Homo sapiens Dephospho-CoA kinase domain-containing protein (DCAKD) (entries 1 to 266 of 532)

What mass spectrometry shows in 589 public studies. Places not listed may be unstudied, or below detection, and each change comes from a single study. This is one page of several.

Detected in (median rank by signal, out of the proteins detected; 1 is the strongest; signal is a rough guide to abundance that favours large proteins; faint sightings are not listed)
• Merkel cell carcinoma xenograft tumor (Homo sapiens with Mus musculus); rank 510 of 11000 (1 study)
• perirhinal cortex; rank 410 of 4900 (1 study)
• skin tumor; rank 680 of 6500 (1 study)
• D283 Med cells; rank 1000 of 9600 (1 study)
• brain organoids (Homo sapiens with Oropouche virus); rank 820 of 5200 (1 study)
• prostate cancer cells; rank 1300 of 9600 (1 study)
• cardiac endothelial cells; rank 1300 of 8400 (1 study)
• MAST109 cells; rank 1400 of 8700 (1 study)
• craniopharyngioma; rank 910 of 3600 (1 study)
• LGG275 astrocytoma cells; rank 1100 of 5300 (1 study)
• differentiated neural progenitor cells; rank 1200 of 5900 (1 study)
• blood outgrowth endothelial cells; rank 1500 of 8300 (1 study)
• HSMM-C3 cells; rank 1100 of 4100 (1 study)
• iPSC-derived astrocytes; rank 1400 of 6800 (4 studies, 1200 to 2800)
• liver endothelial cells; rank 1500 of 8400 (1 study)
• aortic endothelial cells; rank 1600 of 8600 (1 study)
• iris; rank 910 of 2800 (1 study)
• lung endothelial cells; rank 1600 of 8500 (1 study)
• limbal epithelial stem cells; rank 1100 of 4100 (1 study)
• NBL-S cells; rank 1100 of 3900 (1 study)
• kidney endothelial cells; rank 1700 of 8500 (1 study)
• brain endothelial cells; rank 1700 of 8500 (1 study)
• induced hepatocytes; rank 1400 of 5900 (1 study)
• ventricular zone; rank 960 of 2600 (1 study)
• medulloblastoma tumor; rank 1700 of 8300 (1 study)
• neural stem cells; rank 1800 of 8400 (2 studies, 1500 to 2000)
• articular chondrocytes; rank 1600 of 7200 (1 study)
• NCI-H660 cells; rank 1900 of 9500 (1 study)
• Flp-In T-REx 293 cells; rank 1800 of 8300 (1 study)
• cortical plate; rank 1000 of 2600 (1 study)
• iPSC-derived midbrain dopaminergic neurons; rank 1700 of 6800 (2 studies, 1300 to 2100)
• MKL-1 cells (Homo sapiens with Merkel cell polyomavirus); rank 1300 of 3900 (1 study)
• neural progenitor cells; rank 1800 of 7300 (3 studies, 1800 to 2400)
• NLF cells; rank 1300 of 3600 (1 study)
• stem cell-derived cerebral organoids; rank 1600 of 5600 (1 study)
• double-positive cells; rank 1700 of 5800 (1 study)
• anterior lens capsule; rank 1700 of 5500 (1 study)
• H1299 cells; rank 2000 of 7500 (2 studies, 420 to 3600)
• Mast97 cells; rank 2200 of 8700 (1 study)
• hepatic progenitor cells; rank 1400 of 3400 (1 study)
• RH36 cells; rank 1500 of 4300 (1 study)
• KCNR cells; rank 2200 of 8700 (1 study)
• neurons; rank 1800 of 5800 (1 study)
• Purkinje cells; rank 1400 of 3400 (1 study)
• synovial membrane; rank 2000 of 7000 (1 study)
• cortical organoids; rank 1700 of 4900 (4 studies, 1100 to 2600)
• iPSC-derived dopaminergic neurons; rank 2300 of 8800 (1 study)
• SH-SY5Y cells; rank 2100 of 7500 (12 studies, middle half 2000 to 3200)
• subcutaneous adipose tissue; rank 1500 of 3900 (3 studies, 1400 to 2500)
• brain; rank 1900 of 5700 (2 studies, 1800 to 2000)
• adrenal gland; rank 2100 of 6900 (2 studies, 1800 to 2500)
• iPSC-derived neurons; rank 2100 of 6900 (5 studies, 1600 to 2900)
• embryonic stem cells; rank 2200 of 7100 (6 studies, 1700 to 4100)
• cardiac microtissue; rank 1500 of 3300 (1 study)
• iPSC-derived cardiomyocytes; rank 2000 of 6200 (5 studies, 1100 to 3000)
• lentoid bodies; rank 2400 of 8700 (1 study)
• iPSC-derived neuronal cells; rank 2300 of 7600 (1 study)
• vertebra bone marrow; rank 1900 of 5400 (1 study)
• skin fibroblasts; rank 2000 of 5700 (3 studies, 1800 to 3100)
• IMR-32 cells; rank 1500 of 3200 (1 study)
• skin; rank 2000 of 5200 (3 studies, 860 to 2200)
• hippocampus; rank 2000 of 5300 (1 study)
• CA1 region of hippocampus; rank 2000 of 5300 (1 study)
• cerebral organoids; rank 2200 of 6800 (5 studies, 1300 to 2900)
• foreskin fibroblasts; rank 2600 of 9000 (1 study)
• N/TERT-1 keratinocytes; rank 2300 of 6900 (1 study)
• adipose tissue mast cells; rank 1500 of 3000 (1 study)
• iPSC-derived cardiac cells; rank 2300 of 6800 (1 study)
• olfactory bulb; rank 1600 of 3300 (1 study)
• iPSC-derived endothelial cells; rank 2300 of 6700 (1 study)
• telencephalic organoids; rank 2100 of 5900 (1 study)
• pancreatic cancer cells; rank 2100 of 5900 (2 studies, 2000 to 2300)
• A549 cells (Homo sapiens with Influenza B virus); rank 2000 of 5300 (1 study)
• entorhinal cortex; rank 1900 of 4800 (1 study)
• 2-cell embryo; rank 2200 of 6100 (1 study)
• BE(2)-C cells; rank 2400 of 7400 (1 study)
• QBI-293 cells; rank 2300 of 7000 (1 study)
• temporal cortex; rank 1900 of 4800 (2 studies, 1800 to 2100)
• cultured adipocytes; rank 2200 of 6000 (1 study)
• medulloblastoma; rank 2500 of 7700 (2 studies, 1700 to 3300)
• brainstem; rank 1800 of 4000 (1 study)
• kidney; rank 2000 of 5200 (2 studies, 1700 to 2400)
• induced neurons; rank 2200 of 5900 (5 studies, 1300 to 3600)
• myocardium; rank 2200 of 6000 (1 study)
• pancreas; rank 2300 of 6200 (3 studies, 1200 to 3800)
• iPSC-derived neural cells; rank 2600 of 8300 (1 study)
• exocrine pancreas; rank 2400 of 6700 (1 study)
• HepG2 cells; rank 2500 of 7700 (13 studies, middle half 2000 to 3100)
• OVCAR-3 cells; rank 2700 of 8700 (2 studies, 2400 to 3000)
• SK-N-BE(2) cells; rank 2400 of 6600 (2 studies, 2000 to 2700)
• glioma stem cells; rank 2500 of 7000 (3 studies, 1800 to 4000)
• dentate gyrus; rank 2100 of 4900 (1 study)
• iPSC-derived podocytes; rank 1700 of 3400 (1 study)
• WaGa cells (Homo sapiens with Merkel cell polyomavirus); rank 1900 of 4200 (1 study)
• NCI-H1650 cells; rank 1700 of 3300 (1 study)
• DLD-1 cells; rank 2900 of 8900 (3 studies, 2400 to 3300)
• skin mast cells; rank 1700 of 2900 (1 study)
• iPSC-derived cortical neurons; rank 2300 of 5500 (2 studies, 1700 to 2800)
• transplanted colon organoids; rank 2500 of 6700 (1 study)
• hepatocytes; rank 2100 of 4500 (5 studies, 1900 to 2700)
• thoracic aorta; rank 2500 of 6800 (1 study)
• prostate cancer organoids; rank 2600 of 7100 (1 study)
• hepatocyte-like cells; rank 1800 of 3300 (1 study)
• substantia nigra; rank 2200 of 5000 (2 studies, 1800 to 2700)
• SK-N-BE(2) cells (Homo sapiens with Human alphaherpesvirus 3); rank 2400 of 5600 (1 study)
• exocrine pancreas parenchyma; rank 2400 of 5900 (1 study)
• hESC-derived organoids; rank 2700 of 7200 (1 study)
• HEK293 cells; rank 2700 of 7100 (29 studies, middle half 1900 to 3300)
• heart; rank 2100 of 4300 (2 studies, 1600 to 2600)
• Ewing sarcoma cells; rank 2700 of 7300 (1 study)
• mammary xenograft tumor (Homo sapiens with Mus musculus); rank 2900 of 8100 (1 study)
• germinal vesicle oocytes; rank 2500 of 6000 (1 study)
• colon goblet cells; rank 2600 of 6800 (1 study)
• mobilized peripheral blood CD34+ cells; rank 2900 of 8300 (1 study)
• HEK293A cells; rank 2100 of 4400 (1 study)
• interventricular septum; rank 2400 of 5400 (1 study)
• brainstem organoids; rank 1800 of 3000 (1 study)
• thyroid gland; rank 2100 of 4100 (2 studies, 2000 to 2100)
• peripheral blood mononuclear cells; rank 2600 of 6600 (1 study)
• diffuse intrinsic pontine glioma cells; rank 1700 of 2600 (1 study)
• HFF-1 cells; rank 2600 of 6500 (2 studies, 2200 to 3100)
• right atrial appendage; rank 2100 of 3900 (1 study)
• pancreatic islets; rank 2500 of 5800 (2 studies, 1700 to 3300)
• pheochromocytoma cells; rank 2000 of 3600 (1 study)
• heart left ventricle; rank 2700 of 6800 (2 studies, 2300 to 3200)
• cerebellum; rank 2000 of 3700 (1 study)
• testis; rank 2500 of 5700 (1 study)
• lymphoma cell lines; rank 3200 of 9100 (1 study)
• NB1 cells; rank 3100 of 8300 (2 studies, 2600 to 3600)
• MV4-11 cells; rank 2900 of 7400 (3 studies, 2800 to 3900)
• kidney organoids; rank 2200 of 4200 (1 study)
• U-87 MG cells; rank 3000 of 7900 (2 studies, 2300 to 3700)
• kidney cortex; rank 2700 of 6200 (1 study)
• Ramos cells; rank 2800 of 6700 (2 studies, 1600 to 4000)
• primary hepatocytes; rank 2500 of 5400 (2 studies, 2400 to 2600)
• left ventricle; rank 2600 of 5600 (4 studies, 1400 to 3300)
• induced pluripotent stem cells; rank 3000 of 7800 (15 studies, middle half 2300 to 3500)
• teratoma; rank 2000 of 3400 (1 study)
• cardiac organoids; rank 2500 of 5200 (2 studies, 2200 to 2800)
• CD4+ T cells; rank 3100 of 7700 (2 studies, 2000 to 4200)
• differentiated neurons; rank 2000 of 3200 (1 study)
• CaOV3 cells; rank 2500 of 5000 (1 study)
• LNCaP cells; rank 2800 of 6400 (4 studies, 2600 to 3200)
• MCF10A cells; rank 3000 of 7300 (4 studies, 2700 to 4400)
• stem cell-derived cardiomyocyte aggregates; rank 2200 of 4000 (1 study)
• Ishikawa cells; rank 2900 of 6800 (1 study)
• fibroblasts (Homo sapiens with Human betaherpesvirus 5); rank 3000 of 6900 (1 study)
• HCT-15 cells; rank 2600 of 5400 (1 study)
• colon organoids; rank 3100 of 7500 (1 study)
• prostate tumor orthograft (Homo sapiens with Mus musculus); rank 2000 of 3100 (1 study)
• T-REx-293 cells; rank 3100 of 7100 (2 studies, 2900 to 3300)
• A549 cells (Homo sapiens with Influenza A virus); rank 3400 of 8600 (3 studies, 3100 to 4200)
• iPSC-derived midbrain progenitor cells; rank 3000 of 6700 (1 study)
• HEK293T cells; rank 2900 of 6200 (29 studies, middle half 2300 to 3500)
• glioblastoma tumor; rank 2000 of 3100 (1 study)
• HAP1 cells; rank 3100 of 7100 (9 studies, middle half 2800 to 4100)
• pelvis bone marrow; rank 2700 of 5500 (1 study)
• platelets; rank 2200 of 3500 (3 studies, 1700 to 2300)
• muscle-tendon tissue; rank 2000 of 3000 (1 study)
• glioblastoma primary cells; rank 2100 of 3200 (1 study)
• astrocytes; rank 2800 of 5600 (1 study)
• frontal lobe; rank 2000 of 3000 (1 study)
• SW620 cells; rank 3100 of 6800 (3 studies, 2800 to 3600)
• iPSC-derived cardioids; rank 2500 of 4600 (1 study)
• hepatic stellate cells; rank 3000 of 6400 (1 study)
• K562 cells; rank 3100 of 6900 (12 studies, middle half 2500 to 4000)
• MIA PaCa-2 cells; rank 2900 of 6100 (5 studies, 2700 to 3500)
• LP-1 cells; rank 3400 of 8100 (1 study)
• PeTa cells; rank 2300 of 3700 (1 study)
• Ewing sarcoma xenograft tumors (Homo sapiens with Mus musculus); rank 2800 of 5600 (1 study)
• SW480 cells; rank 3200 of 7400 (6 studies, 2300 to 4000)
• head and neck squamous cell carcinoma tumor; rank 3600 of 9200 (1 study)
• pluripotent stem cell-derived neurons; rank 2400 of 4100 (1 study)
• keratinocytes; rank 2500 of 4400 (2 studies, 1900 to 3100)
• HEK293 Flp-In cells; rank 3500 of 8400 (1 study)
• mesangial cells; rank 3100 of 6800 (1 study)
• iPSC-derived astrocytes (Homo sapiens with JC polyomavirus); rank 3300 of 7600 (1 study)
• lung tumor; rank 3100 of 6800 (2 studies, 3000 to 3300)
• astrocytes (Homo sapiens with Human immunodeficiency virus 1 with Severe acute respiratory syndrome coronavirus 2); rank 2800 of 5600 (1 study)
• Huh7 xenograft tumor (Homo sapiens with Mus musculus); rank 2500 of 4400 (1 study)
• HEL cells; rank 2800 of 5500 (1 study)
• HT-29 cells; rank 3500 of 8300 (4 studies, 1900 to 4900)
• THP-1 macrophages; rank 2800 of 5500 (2 studies, 2600 to 3100)
• AML cells; rank 2900 of 5700 (1 study)
• 22Rv1 cells; rank 3000 of 6300 (4 studies, 1800 to 4400)
• H460 cells; rank 3100 of 6500 (1 study)
• 2102Ep cells; rank 2200 of 3200 (1 study)
• liver; rank 2700 of 4900 (13 studies, middle half 2400 to 3100)
• HUVEC; rank 3300 of 7500 (4 studies, 1500 to 4200)
• RD cells; rank 3400 of 7700 (2 studies, 3000 to 3800)
• EBC-1 cells; rank 3200 of 7100 (1 study)
• glioblastoma cells; rank 3300 of 7200 (3 studies, 1700 to 4300)
• VCaP cells; rank 3100 of 6300 (2 studies, 2500 to 3600)
• PC-3 cells; rank 3400 of 7500 (5 studies, 2600 to 4500)
• iPS cells; rank 2400 of 3800 (4 studies, 1800 to 2900)
• Jurkat cells; rank 3200 of 6500 (9 studies, middle half 3000 to 3900)
• astrocytes (Homo sapiens with Severe acute respiratory syndrome coronavirus 2); rank 3000 of 5600 (1 study)
• leukemic stem/progenitor cells; rank 3500 of 7800 (1 study)
• white matter; rank 2900 of 5200 (2 studies, 1900 to 3900)
• Hep3B2.1-7 cells; rank 3200 of 6600 (1 study)
• dermal fibroblasts; rank 3100 of 5900 (3 studies, 2600 to 4800)
• T-ALL cells; rank 3500 of 7500 (1 study)
• T47D cells; rank 2800 of 4800 (2 studies, 1700 to 3900)
• Kasumi-1 cells; rank 2900 of 5200 (2 studies, 2100 to 3600)
• high-grade glioma; rank 2700 of 4600 (1 study)
• HCC1937 cells; rank 2600 of 4100 (1 study)
• skull bone marrow; rank 2700 of 4300 (1 study)
• cerebral cortex; rank 3000 of 5500 (1 study)
• OV231 cells; rank 3400 of 7200 (1 study)
• urothelial cells; rank 3500 of 7500 (1 study)
• breast tumor; rank 2800 of 4700 (4 studies, 620 to 4300)
• urothelial cells (Homo sapiens with BK polyomavirus); rank 3500 of 7500 (1 study)
• fibroblasts; rank 3400 of 6800 (3 studies, 2100 to 3500)
• HMy2.C1R cells; rank 3600 of 7700 (1 study)
• TT cells; rank 3700 of 8100 (1 study)
• GSC456 glioblastoma stem cells; rank 3400 of 7000 (1 study)
• colorectal tumor; rank 3700 of 8000 (2 studies, 3400 to 4000)
• MDA-MB-415 cells; rank 2600 of 4000 (1 study)
• HT-1080 cells; rank 3700 of 8200 (3 studies, 2800 to 5300)
• GP2d cells; rank 3400 of 6700 (1 study)
• NIH:OVCAR-3 cells; rank 2900 of 4900 (1 study)
• SU.86.86 cells; rank 3700 of 7900 (1 study)
• stem cell-derived islets; rank 2900 of 4700 (1 study)
• U2OS cells; rank 3500 of 7100 (6 studies, 2600 to 4300)
• patient-derived glioblastoma cells; rank 2700 of 4100 (1 study)
• SW1463 cells; rank 3900 of 8600 (1 study)
• VL-17A cells; rank 3300 of 6100 (1 study)
• OVSAHO cells; rank 3000 of 5000 (1 study)
• MEG-01 cells; rank 3600 of 7300 (2 studies, 3400 to 3800)
• breast; rank 3500 of 6600 (2 studies, 2900 to 4000)
• midbrain organoids; rank 3400 of 6300 (1 study)
• MOLT-4 cells; rank 3400 of 6100 (1 study)
• iPSC-derived cardiomyocyte differentiation culture; rank 2800 of 4400 (1 study)
• TEX cells; rank 3500 of 6800 (1 study)
• bile duct; rank 2900 of 4600 (1 study)
• HaCaT cells; rank 4100 of 9000 (2 studies, 3600 to 4600)
• RKO cells; rank 3500 of 6700 (2 studies, 2400 to 4600)
• BT-20 cells; rank 2700 of 4000 (1 study)
• SK-OV-3 cells; rank 3000 of 4900 (2 studies, 2600 to 3400)
• frontal cortex; rank 2800 of 4100 (1 study)
• sperm; rank 3100 of 5000 (4 studies, 2300 to 3600)
• SaOS-2 cells; rank 3700 of 7000 (1 study)
• A673 cells; rank 3500 of 6300 (1 study)
• left atrium; rank 3200 of 5300 (1 study)
• liver metastasis; rank 3700 of 7000 (1 study)
• MDA-MB-231 cells; rank 3800 of 7200 (6 studies, 2700 to 5700)
• mesenchymal stem cells; rank 3700 of 6800 (1 study)
• patient-derived tumoroids; rank 3600 of 6600 (1 study)
• ovarian tumor; rank 3800 of 7300 (3 studies, 2900 to 4200)
• right atrium; rank 3300 of 5300 (1 study)
• MOLM-13 cells; rank 3600 of 6600 (2 studies, 2000 to 5200)
• dermal microvascular endothelial cells; rank 3700 of 6700 (2 studies, 2900 to 4400)
• iPSC-derived myoblasts; rank 3400 of 5700 (1 study)
• IMR-90 cells; rank 3900 of 7500 (1 study)
• SNU-423 cells; rank 3700 of 6600 (1 study)
• KM12C cells; rank 3700 of 6800 (1 study)
• cultured cancer cells; rank 4200 of 8300 (1 study)
• MCF-7 cells; rank 4000 of 7600 (10 studies, middle half 3400 to 4500)
• H441 cells; rank 4000 of 7700 (2 studies, 4000 to 4100)
• microglia; rank 3900 of 7200 (1 study)
• DKFZ-BT40 cells; rank 3500 of 5600 (1 study)
• PEO1 cells; rank 3600 of 6300 (1 study)
• peripheral blood AML blasts; rank 3400 of 5500 (1 study)
• NCI-H2030 cells; rank 3600 of 6200 (1 study)
• bone marrow mesenchymal stem cells; rank 3400 of 5500 (2 studies, 2700 to 4200)
• colorectal cancer organoids; rank 3700 of 6200 (1 study)